Small-molecule profile of hippocampus from sedentary adult male C57BL/6J mice

The hippocampus was dissected from 20-week-old male C57BL/6J mice kept for six weeks with a locked running wheel, the sedentary controls of a study on exercise and tryptophan metabolism. Brains were rinsed in cold saline before dissection. Extracts were deproteinized and analysed by gas chromatography-mass spectrometry with library-based identification.

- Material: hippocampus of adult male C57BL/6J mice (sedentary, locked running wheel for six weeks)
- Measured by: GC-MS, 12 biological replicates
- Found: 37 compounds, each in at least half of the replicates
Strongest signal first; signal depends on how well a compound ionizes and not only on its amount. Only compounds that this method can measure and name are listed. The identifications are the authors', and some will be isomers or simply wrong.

Rank	Molecule
1	Lactic acid
2	Glycerol
3	N-Acetylaspartic acid
4	Stearic acid
5	Oleic acid
6	Palmitic acid
7	Glutamic acid
8	Cholesterol
9	Malic acid
10	Pyroglutamic acid
11	Aspartic acid
12	N-Acetylglutamic acid
13	Myristic acid
14	GABA
15	Tyrosine
16	Serine
17	Hypoxanthine
18	2-Hydroxyglutaric acid
19	Citric acid
20	Phenylalanine
21	Asparagine
22	DHA
23	Xanthine
24	Glycine
25	Adrenic acid
26	Glutamine
27	Creatinine
28	Uric acid
29	Behenic acid
30	Alanine
31	Glycolic acid
32	Isoleucine
33	Leucine
34	Uracil
35	Nicotinamide
36	Succinic acid
37	Tryptophan

Among the most prominent metabolites are N-acetylaspartic acid, a neuronal marker, together with glutamate, aspartate and GABA, which reflects the excitatory and inhibitory signalling of this region. Tryptophan is detected only at a very low level, at the bottom of the list.